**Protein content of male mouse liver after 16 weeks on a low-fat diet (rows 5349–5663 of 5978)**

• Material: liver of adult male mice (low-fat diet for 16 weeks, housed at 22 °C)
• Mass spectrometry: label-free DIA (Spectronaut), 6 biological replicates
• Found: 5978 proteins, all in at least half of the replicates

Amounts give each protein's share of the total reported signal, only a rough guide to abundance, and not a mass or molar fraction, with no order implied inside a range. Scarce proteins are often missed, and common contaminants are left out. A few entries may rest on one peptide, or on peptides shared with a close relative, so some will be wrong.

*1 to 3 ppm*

• Abcd4
• Abhd10
• Abr
• Adam17
• Adam9
• Adnp
• Agap3
• Aldh18a1
• Anapc1
• Ankle2
• Ano6
• Ap3s2
• Ap4m1
• Arhgap12
• Arhgap45
• Arhgef15
• Arhgef18
• Arhgef40
• Arl15
• Arl6ip4
• Armh3
• Asns
• Atg2b
• Atm
• Atp7b
• Atrn
• B4gat1
• Bag4
• Bcr
• Bfar
• Borcs5
• Brd2
• C2
• Cacna2d1
• Cadm3
• Calcrl
• Camk1
• Cant1
• Casc3
• Cbll1
• Ccnk
• Cd151
• Cdc23
• Cdk13
• Cdk7
• Cnot7
• Cobl
• Crebbp
• Crppa
• Crtc2
• Csprs
• Ctps1
• Cyria
• Daglb
• Dalrd3
• Dapk2
• Dcaf5
• Ddhd1
• Ddx24
• Ddx50
• Ddx56
• Depdc7
• Dhx32
• Dido1
• Dmxl1
• Dnmt1
• Dock7
• Dxo
• Efemp1
• Efnb1
• Eif4e3
• Elp6
• Eml1
• Endod1
• Enoph1
• Erc2
• Evl
• Extl2
• Fam133b
• Fbxl15
• Fbxo30
• Fgfr1op2
• Frmd8
• Ftsj3
• Fundc1
• Fyb1
• Galnt4
• Gfra1
• Ggt6
• Gipc1
• Gkap1
• Glipr2
• Glmn
• Gltp
• Gnb4
• Gnl2
• Golt1a
• Gp1ba
• Gpalpp1
• Gpatch8
• Gps2
• Grk6
• Gtf2e2
• Gtf3c1
• Gtf3c5
• Gtpbp6
• H2-T23
• Heatr5a
• Hspa12b
• Hyal2
• Ifnar2
• Ift25
• Igf1
• Imp4
• Impdh1
• Ints10
• Ints11
• Ints2
• Ints4
• Iqsec1
• Irs1
• Irs2
• Isy1
• Itfg2
• Itga9
• Jmjd6
• Kifc3
• Klc1
• Klhdc10
• Lama4
• Lig3
• Lpcat1
• Lpxn
• Lrch4
• Lrrc58
• Luzp1
• Ly6d
• Mad2l1
• Man1b1
• Map3k7
• Map4k3
• Mars2
• Med18
• Med20
• Mertk
• Mettl1
• Mfsd3
• Mgmt
• Micu2
• Mkrn2
• Mmp19
• Mnat1
• Morf4l1
• Mrm2
• Msh2
• Msmo1
• Mtatp6
• Mtmr1
• Mtmr2
• Mtmr9
• Nabp2
• Ncf1
• Nedd1
• Nelfcd
• Nenf
• Nes
• Nfkb2
• Nfx1
• Nle1
• Noc2l
• Noc4l
• Nol6
• Nop14
• Nos1ap
• Nr2c2ap
• Nup188
• Nvl
• Ogfod2
• P01843 Ig lambda-1 chain C region
• Pacs1
• Pak4
• Pals1
• Parg
• Parp10
• Pars2
• Patj
• Pbrm1
• Pcid2
• Peak1
• Pih1d1
• Pip4p2
• Pip5k1c
• Plekhf2
• Pno1
• Pold2
• Polr2l
• Pom121
• Pomt2
• Pop7
• Ppil4
• Prex1
• Prkca
• Prmt3
• Prpf40b
• Prrc2b
• Psd3
• Ptpn9
• Ptprg
• Pum2
• Pwp2
• Q3TQI7 Splicing factor C9orf78 homolog
• Q99KU6 Bombesin receptor-activated protein C6orf89 homolog
• Qrich1
• Qtrt1
• Raet1d
• Ralbp1
• Ralgapa2
• Rap2b
• Rapgef2
• Rasa3
• Rb1cc1
• Rbm12b1
• Rcor1
• Ring1
• Riox2
• Rnaseh2b
• Rnf149
• Rnf170
• Rnf20
• Rngtt
• Rpap3
• Rrp1
• Rrp36
• Sap30bp
• Sbno1
• Scap
• Sema4g
• Senp3
• Serpina6
• Shroom1
• Sipa1
• Slc12a2
• Slc17a2
• Slc25a19
• Slc30a5
• Slc35e1
• Slc38a7
• Slc3a1
• Slc44a1
• Slfn5
• Smad4
• Smarcc1
• Smcr8
• Snx8
• Soat1
• Sos1
• Sowahc
• Spats2
• Specc1
• Specc1l
• Spg21
• Spint2
• Spp2
• Stk10
• Stk25
• Sugp1
• Syk
• Synpo
• Szrd1
• Taf5
• Tbl1x
• Tbl1xr1
• Tep1
• Tgfb1i1
• Themis2
• Timm10b
• Tlcd1
• Tm2d3
• Tmem102
• Tmub1
• Tnfaip8
• Tp53bp2
• Tppp3
• Trim2
• Trit1
• Trmt61a
• Tsc2
• Ttc19
• Twsg1
• Txndc11
• Ube2j2
• Ube2q1
• Usp46
• Utp14a
• Utp18
• Utp20
• Vav1
• Vps37b
• Vps8
• Wdfy3
• Wdr3
• Wdr37
• Wdr44
• Whr1
• Wipf3
• Wtap
• Xiap
• Ypel5
• Zc3h13
• Zcchc8
• Zfyve19
• Zfyve26
• Znf148
• Znf318
• Zyg11b